## Glycine max C6T1N4 (DUF538 domain-containing protein)

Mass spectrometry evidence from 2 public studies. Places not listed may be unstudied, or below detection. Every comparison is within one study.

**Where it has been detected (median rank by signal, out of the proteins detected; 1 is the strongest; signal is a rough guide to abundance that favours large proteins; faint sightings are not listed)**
- root  #1800 of 5500 (1 study)
- radicle  #1900 of 3100 (1 study)

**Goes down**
- 50 mM CaCl2 vs water — radicles of germinating soybean seeds — 3.9× (n=3)